Saccharomyces cerevisiae DBP9 (ATP-dependent RNA helicase DBP9)

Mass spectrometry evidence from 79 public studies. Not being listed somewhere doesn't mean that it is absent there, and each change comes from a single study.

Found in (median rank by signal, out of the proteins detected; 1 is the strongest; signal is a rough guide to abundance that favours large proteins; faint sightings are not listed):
* cultured cells  rank 1000 of 3300 (66 studies, middle half 810 to 1400)

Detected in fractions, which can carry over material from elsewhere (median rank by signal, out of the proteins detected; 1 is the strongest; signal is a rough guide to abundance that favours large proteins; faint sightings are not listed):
* cultured cells, crude membranes  rank 250 of 3500 (1 study)
* cultured cells, pellet fraction (high molecular weight complexes)  rank 140 of 830 (1 study)
* cultured cells, 78,000 g pellet  rank 310 of 2800 (1 study)
* cultured cells, chromatin  rank 450 of 4300 (2 studies, 280 to 630)
* cultured cells, ribosomes  rank 350 of 1900 (1 study)
* cultured cells, 24,000 g pellet  rank 550 of 3400 (1 study)
* cultured cells, mitochondria  rank 560 of 3000 (1 study)
* cultured cells, carbonate-washed membranes  rank 610 of 2900 (1 study)
* cultured cells, nucleus  rank 680 of 3400 (1 study)
* cultured cells, ER membranes, Rtn1 immunoisolation  rank 480 of 1600 (1 study)
* cultured cells, insoluble fraction  rank 680 of 3000 (2 studies, 560 to 790)
* cultured cells, soluble fraction  rank 750 of 2700 (1 study)
* cultured cells, 12,000 g pellet  rank 880 of 3600 (1 study)

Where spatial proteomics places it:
* nucleus  yeast cells

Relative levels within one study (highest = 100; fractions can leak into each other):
* fractions of cultured cells: crude membranes 100, ER membranes, Rtn1 immunoisolation 96, whole 55, carbonate-washed membranes 52
* fractions of cultured cells: 78,000 g pellet 100, 24,000 g pellet 59, 12,000 g pellet 36, 1,000 g pellet 33, down to 3,000 g pellet 23

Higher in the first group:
* sucrose gradient fractions of formaldehyde-crosslinked cytoplasmic extracts from Saccharomyces cerevisiae BY4741 cells; 10 mM 3-AT (15 min) vs untreated, monosome fraction: 2.2x (n=4)
* Saccharomyces cerevisiae cells; 2 h recovery vs YPE growth, wild type: 1.7x (n=3)

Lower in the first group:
* wild-type Saccharomyces cerevisiae cells grown in SCD medium; tunicamycin (4 h) vs untreated: 2x (n=4)
* wild-type Saccharomyces cerevisiae cells grown in SCD medium; tunicamycin (4 h) vs untreated, in rpn4 deletion cells: 1.9x (n=4)
* soluble fraction of Saccharomyces cerevisiae cultures; 46 °C for 30 min vs 25 °C: 7.4x (n=3)
* BY4741 yeast cells; NatB catalytic subunit (naa20) knockout vs wild type, both in synthetic complete medium at 30 °C: 1.6x (n=4)
* Saccharomyces cerevisiae cells in culture, treated with bortezomib; heat stress 37 °C for 30 min vs 25 °C, both with bortezomib: 1.7x (n=3)
* whole-cell homogenate of Saccharomyces cerevisiae (strain SSY122) cells grown in SCD medium; 8 mM DTT (2 h) vs untreated: 1.6x (n=3)
* whole-cell homogenate of Saccharomyces cerevisiae (strain SSY122) cells grown in SCD medium; 2 ug/ml tunicamycin (3 h) vs untreated: 1.6x (n=3)
* Saccharomyces cerevisiae cells; ethanol vs glucose as carbon source, wild type: 1.8x (n=4)
* mitochondria isolated from Saccharomyces cerevisiae YPH499 cells; 37 °C vs 23 °C in wild type: 1.5x (n=4)

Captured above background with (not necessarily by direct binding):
* pull-downs with DNA baits from soluble protein extracts of wild-type Saccharomyces cerevisiae cells; telomeric DNA bait vs control DNA bait pull-down: 3.5x (n=4)
* FTP affinity purifications from Saccharomyces cerevisiae cells; wild-type uS5-FTP pull-down vs FTP alone: quantified only in uS5 wild type (n=4)
* Saccharomyces cerevisiae eIF2A-TAP strain with catalytic-dead Xrn1 (D206A), grown in YPGlu medium; eIF2A-TAP pull-down vs total lysate input: 5.9x (n=6)
* TAP pull-downs from Saccharomyces cerevisiae BY4741 cells grown in YPD; Prp43-TAP pull-down vs untagged control pull-down: 5.8x (n=4)

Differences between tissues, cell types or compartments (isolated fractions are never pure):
* high-speed sedimentation fractions of cross-linked lysate of Saccharomyces cerevisiae cells expressing Myc-tagged Tpk3; pellet vs supernatant fraction, unstressed: 20x higher (n=3)
* Saccharomyces cerevisiae cells expressing Elo3 bait grown in SCD complete medium; Elo3-isolated ER membranes vs whole cell lysate: 1.4x lower (n=3)
* Saccharomyces cerevisiae cells expressing Rtn1 bait grown in SCD complete medium; Rtn1-isolated ER membranes vs whole cell lysate: 1.5x lower (n=3)